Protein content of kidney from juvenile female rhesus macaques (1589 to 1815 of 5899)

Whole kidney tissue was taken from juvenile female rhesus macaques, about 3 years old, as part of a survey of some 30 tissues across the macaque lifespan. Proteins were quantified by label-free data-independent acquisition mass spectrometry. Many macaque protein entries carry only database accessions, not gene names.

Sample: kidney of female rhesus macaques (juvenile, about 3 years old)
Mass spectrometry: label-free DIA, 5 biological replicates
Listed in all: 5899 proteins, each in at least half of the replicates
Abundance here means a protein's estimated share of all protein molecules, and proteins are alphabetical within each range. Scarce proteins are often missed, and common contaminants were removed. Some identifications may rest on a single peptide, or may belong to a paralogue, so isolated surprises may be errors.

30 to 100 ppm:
A0A1D5Q209; A0A1D5Q4F9; A0A1D5Q4Q7; A0A1D5Q8W3; A0A1D5QE69; A0A1D5QES7; A0A1D5QFQ1; A0A1D5QG24.
A0A1D5QGA7; A0A1D5QHI0; A0A1D5QKQ0; A0A1D5QPJ7; A0A1D5QQL7; A0A1D5QQR3; A0A1D5QSD3; A0A1D5QTM1.
A0A1D5QTM7; A0A1D5QW71; A0A1D5QWM5; A0A1D5R0K1; A0A1D5R1D9; A0A1D5R3C6; A0A1D5R4E3; A0A1D5R6X7.
A0A1D5RAS0; A0A1D5RCT4; A0A1D5RGV4; Coagulation factor IX (A8CZ27); Alpha-aminoadipic semialdehyde synthase, mitochondrial (AASS) [H9FNH6]; ATP binding cassette subfamily B member 4 (ABCB4) [F7H5V2]; Iron-sulfur clusters transporter ABCB7, mitochondrial (ABCB7) [G7NS55]; Mitochondrial potassium channel ATP-binding subunit (ABCB8) [F6W6S0].
Multidrug resistance-associated protein 4 (ABCC4) [F7ENH5]; Phosphatidylserine lipase ABHD16A (ABHD16A) [F6QWX1]; Abl interactor 1 (ABI1) [F7C4B0]; Acyl-coenzyme A thioesterase 11 (ACOT11) [I2CW57]; Acireductone dioxygenase (ADI1) [F6QS54]; Aminoacyl tRNA synthase complex-interacting multifunctional protein 2 (AIMP2) [F7F130]; AMP deaminase (AMPD2) [H9FSZ2]; Apolipoprotein C-I, basic form (APOC1B) [H9FNA4].
MICOS complex subunit (APOOL) [A0A1D5R6P0]; Rho GTPase-activating protein 18 (ARHGAP18) [F6W8H8]; Arylsulfatase F (ARSF) [F7A5R8]; Ankyrin repeat and SOCS box containing 11 (ASB11) [F7AW27]; V-type proton ATPase subunit a (ATP6V0A4) [F7HS26]; Hexosyltransferase (B3GALT1) [F7DET1]; BolA-like protein 1 (BOLA1) [F7FGU2]; UPF0556 protein C19orf10 (C19orf10) [G7NMH7].
Cytochrome c oxidase assembly factor 5 (C2orf64) [H9FV01]; C4b-binding protein alpha chain (C4BPA) [F6RNZ2]; Calcium-binding protein 39 (CAB39) [F6Y0R1]; F-actin-capping protein subunit alpha (CAPZA1) [A0A1D5QXE4]; Peripheral plasma membrane protein CASK (CASK) [A0A1D5QVF6]; Cell cycle and apoptosis regulator 2 (CCAR2) [F6RJW4]; Coiled-coil domain containing 51 (CCDC51) [G7MIQ4]; Complement factor H (CFH) [H9H3P6].
Cofilin-2 (CFL2) [G7MXF7]; ATP-dependent Clp protease proteolytic subunit (CLPP) [F6YQ20]; 2',3'-cyclic-nucleotide 3'-phosphodiesterase (CNP) [A0A1D5R6V1]; Bifunctional coenzyme A synthase (COASY) [F6YL76]; COP9 signalosome complex subunit 8 (COPS8) [A0A1D5Q9S9]; 2-methoxy-6-polyprenyl-1,4-benzoquinol methylase, mitochondrial (COQ5) [G7N5Z1]; Cytochrome c oxidase subunit 1 (COX1) [A0A088CEX3]; Cytochrome c oxidase assembly protein COX16 homolog, mitochondrial (COX16) [A0A1D5R1G0].
Cytochrome c oxidase assembly protein COX19 (COX19) [F7EQM3]; Carboxypeptidase (CPVL) [F6WTX1]; Cytochrome P450 (CYP2A26) [F7GYG0]; Derlin (DERL1) [A0A1D5QL17]; ATP synthase subunit s, mitochondrial (DMAC2L) [A0A1D5R4H8]; Dual specificity protein phosphatase 23 (DUSP23) [F7HEX0]; Dysferlin (DYSF) [I0FHH7]; NADP-dependent oxidoreductase domain-containing protein (EGK_00310) [G7MHC0].
Ras-related GTP-binding protein (EGK_00589) [G7MFY5]; Torsin-1A-interacting protein 1 (EGK_01892) [G7MF61]; 2-amino-3-ketobutyrate coenzyme A ligase, mitochondrial (EGK_03025) [G7N3T5]; Neuroblast differentiation-associated protein AHNAK (EGK_06115) [G7NCU2]; Olfactomedin-like protein 1 (EGK_06509) [G7NDZ2]; Adrenal ferredoxin (EGK_06873) [G7NBZ7]; NLR family member X1 (EGK_06982) [G7NCK0]; Thymocyte nuclear protein 1 (EGK_07118) [G7ND69].
39S ribosomal protein L41, mitochondrial (EGK_07132) [G7NET1]; Protein SET (EGK_07308) [G7NFR8]; Synergin gamma (EGK_08626) [G7NI14]; Lysosomal alpha-glucosidase (EGK_09063) [G7NH72]; FRAS1-related extracellular matrix protein 2 (EGK_09255) [G7NJZ6]; Asparagine--tRNA ligase, cytoplasmic (EGK_09713) [G7NKS1]; Endophilin-A2 (EGK_09938) [G7NLX0]; Aminomethyltransferase (EGK_11636) [G7MIM3].
Dynein light intermediate chain (EGK_12173) [G7MK02]; Serine/threonine-protein phosphatase CPPED1 (EGK_12517) [G7NPP1]; 1-acyl-sn-glycerol-3-phosphate acyltransferase gamma (EGK_13191) [G7MMI0]; Clathrin light chain (EGK_17166) [G7MU17]; nucleoside diphosphate phosphatase (EGK_18368) [G7MYS4]; SEC24 homolog C, COPII coat complex component (EGK_19726) [G7N256]; EH domain containing 2 (EHD2) [G7NNN2]; Eukaryotic translation initiation factor 3 subunit B (EIF3B) [F6RP77].
Eukaryotic translation initiation factor 3 subunit F (EIF3F) [F6V6M4]; Eukaryotic translation initiation factor 3 subunit I (EIF3I) [H9G180]; Estrogen related receptor beta (ESRRB) [F7DBF0]; Prothrombin (F2) [A0N064]; F6RW81; F6T360; F6TLR3; F6U6Z3.
Large ribosomal subunit protein eL34 (F6W0F3); Ku domain-containing protein (F6YRS3); F7BKH1; F7FEL4; F7GF27; F7GKI2; Protein FAM162A (FAM162A) [A0A1D5QW58]; Fibrillarin (FBL) [A0A1D5RDW4].
Fc receptor like 2 (FCRL2) [F7FUL5]; Galactose-1-phosphate uridylyltransferase (GALT) [F7HA02]; Glutamate--cysteine ligase (GCLC) [F7EZ43]; Golgi apparatus protein 1 (GLG1) [A0A1D5Q1M7]; Glia maturation factor (GMFB) [H9FT52]; G protein subunit alpha 13 (GNA13) [H9EP41]; Glucosamine-6-phosphate isomerase (GNPDA1) [G7MVC5]; Eukaryotic peptide chain release factor GTP-binding subunit ERF3A isoform 1 (GSPT1) [H9F7N2].
General transcription factor II-I (GTF2I) [A0A1D5Q4U1]; Guanylate kinase (GUK1) [F7GHX7]; H9FSM7; Very-long-chain (3R)-3-hydroxyacyl-CoA dehydratase (HACD3) [A0A1D5QW53]; 2-hydroxyacyl-CoA lyase 1 (HACL1) [A0A1D5R682]; Haloacid dehalogenase-like hydrolase domain-containing protein 3 (HDHD3) [F7GY57]; Histidine triad nucleotide-binding protein 1 (HINT1) [F6R248]; Histocompatibility minor 13 (HM13) [F7BXY7].
Histamine N-methyltransferase (HNMT) [I0FKM0]; 15-hydroxyprostaglandin dehydrogenase [NAD(+)] (HPGD) [F6U1R8]; 2-hydroxyacyl-CoA lyase 2 (ILVBL) [F6YYE8]; Junction plakoglobin (JUP) [F7H7V0]; BTB/POZ domain-containing protein KCTD12 (KCTD12) [H9F9Z8]; Importin subunit beta-1 (KPNB1) [H9EP23]; Lipase (LIPA) [F7EC56]; Guanine nucleotide-binding protein G(s) subunit alpha (LOC694289) [F6PUU7].
Heterogeneous nuclear ribonucleoprotein H2 (LOC703365) [F7BG13]; Carboxylic ester hydrolase (LOC707412) [F7AA58]; Napsin-A (LOC719235) [F7EYE2]; palmitoyl-protein hydrolase (LYPLA2) [F7CKM3]; B protein (Mamu-B) [A0A0P1L5A7]; Mitogen-activated protein kinase 13 (MAPK13) [A0A1D5R3R1]; Malignant T-cell-amplified sequence (MCTS1) [H9EQ13]; Enoyl-[acyl-carrier-protein] reductase, mitochondrial (MECR) [F6RDJ9].
Maltase-glucoamylase (MGAM) [F7GAI7]; Metabolism of cobalamin associated A (MMAA) [F7GUL5]; Molybdopterin synthase sulfur carrier subunit (MOCS2) [F7HSD9]; Large ribosomal subunit protein uL13m (MRPL13) [F7HQC8]; Large ribosomal subunit protein bL28m (MRPL28) [F6Y8S5]; Small ribosomal subunit protein mS27 (MRPS27) [A0A1D5R0Z4]; Alpha-galactosidase (NAGA) [A0A1D5R1R4]; NADH dehydrogenase [ubiquinone] flavoprotein 3, mitochondrial isoform a (NDUFV3) [H9FUU3].
Sialidase-1 (NEU1) [F7EZS0]; Non-POU domain-containing octamer-binding protein (NONO) [G7NRV6]; NAD-capped RNA hydrolase NUDT12 (NUDT12) [F7H9P5]; Polyadenylate-binding protein (PABPC4) [F6QKA5]; ADP ribosylation factor GTPase activating protein 3 (PACSIN2) [G7N443]; Programmed cell death protein 5 (PDCD5) [F6S8R2]; 2',5'-phosphodiesterase 12 (PDE12) [F6ZR60]; PDZ and LIM domain 1 (PDLIM1) [F6YRD0].
Pyridoxal kinase (PDXK) [H9EWM2]; Prefoldin subunit 2 (PFDN2) [F6V169]; 14 kDa phosphohistidine phosphatase (PHPT1) [H9ER03]; Phytanoyl-CoA dioxygenase, peroxisomal (PHYH) [D7SD69]; Phytanoyl-CoA dioxygenase domain-containing protein 1 (PHYHD1) [H9FSE7]; Phytanoyl-CoA hydroxylase-interacting protein (PHYHIP) [F7HAA3]; Phosphatidylinositol-binding clathrin assembly protein (PICALM) [H9G0D4]; Phospholipase C delta 1 (PLCD1) [G7MJ18].
Mitochondrial-processing peptidase subunit alpha (PMPCA) [F7DRX8]; Calcium-independent phospholipase A2-gamma (PNPLA8) [F7H763]; Podocalyxin (PODXL) [F7HPD4]; Polymerase delta-interacting protein 2 (POLDIP2) [A0A1D5Q5R0]; NADPH--cytochrome P450 reductase (POR) [A0A1D5Q4C0]; Serine/threonine-protein phosphatase (PPP1CB) [H9FWD0]; Proteasome subunit beta (PSMB3) [F7EIY0]; 26S proteasome non-ATPase regulatory subunit 1 (PSMD1) [H9FXF7].
Polypyrimidine tract-binding protein 2 (PTBP2) [H9FXV6]; Poly(U)-binding-splicing factor PUF60 (PUF60) [F7FN20]; small monomeric GTPase (RAB27A) [F6PJI4]; small monomeric GTPase (RALA) [F7GPM1]; small monomeric GTPase (RALB) [A0A1D5R129]; RB binding protein 4, chromatin remodeling factor (RBBP4) [A0A1D5RC03]; Receptor expression-enhancing protein (REEP5) [F6VJ89]; Regulator of microtubule dynamics protein 1 (RMDN1) [A0A1D5RC37].
Eosinophil cationic protein (RNASE3) [H9YUW6]; Aminopeptidase B (RNPEP) [A0A1D5Q912]; 60S ribosomal protein L7a (RPL7A) [F6ZCN6]; RAS related (RRAS) [H9EPG6]; Protein SCO1 homolog, mitochondrial (SCO1) [F6SYX2]; Serpin B8 isoform a (SERPINB8) [H9EWE1]; Heparin cofactor 2 (SERPIND1) [F6XIG8]; Splicing factor 3A subunit 1 (SF3A1) [F7GEU6].
Splicing factor 3A subunit 3 (SF3A3) [G7MFY2]; Sidoreflexin (SFXN5) [A0A1D5R390]; Sedoheptulokinase (SHPK) [F7E3K0]; Sialate O-acetylesterase (SIAE) [F6THI3]; Solute carrier family 15 member 2 (SLC15A2) [A0A1D5R1L0]; Solute carrier family 22 member 5 (SLC22A5) [A0A1D5QFD5]; Mitochondrial glutamate carrier 1 (SLC25A22) [H9FZW0]; Arachidonate--CoA ligase (SLC27A4) [G7NFS5].
Solute carrier family 2, facilitated glucose transporter member 5 (SLC2A5) [A0A1D5QWB5]; Solute carrier family 5 member 2 (SLC5A2) [A0A1D5Q3P8]; Spermine synthase (SMS) [H9FYS7]; Synaptosomal-associated protein (SNAP23) [A0A1D5QYR9]; Small nuclear ribonucleoprotein polypeptide A' (SNRPA1) [F7H780]; Beta-2-syntrophin (SNTB2) [H9FLV0]; Sorbin and SH3 domain containing 2 (SORBS2) [F6S6Y5]; Serine and arginine rich splicing factor 11 (SRSF11) [F6RMA5].
E3 ubiquitin-protein ligase CHIP (STUB1) [H9FNL3]; Sushi domain containing 2 (SUSD2) [H9H481]; Synaptogyrin (SYNGR2) [F7EHS8]; TBC1 domain family member 22A (TBC1D22A) [A0A1D5QKI7]; Thiamine-triphosphatase (THTPA) [A0A1D5QKN1]; Thy-1 membrane glycoprotein (THY1) [F7EW76]; Zona occludens protein 1 (TJP1) [F7F5R3]; Transmembrane emp24 domain-containing protein 4 (TMED4) [F7H512].
Tenascin (TNC) [F7ECL7]; Tensin 3 (TNS3) [A0A1D5R7H7]; Target of myb1 membrane trafficking protein (TOM1) [F6QK45]; TPD52 like 2 (TPD52L2) [A0A1D5Q3P0]; Tropomyosin 2 (TPM2) [F7GSX6]; Tetratricopeptide repeat protein 38 (TTC38) [H9FWE7]; NEDD8-conjugating enzyme UBC12 (UBE2M) [F6Z6D4]; Ubiquitin recognition factor in ER associated degradation 1 (UFD1) [F6SHL7].
Regulator of nonsense transcripts 1 (UPF1) [A0A1D5Q6X2]; Kelch-like protein 36 (USP10) [F6WWU4]; Exportin-1 (XPO1) [F6ZZ03].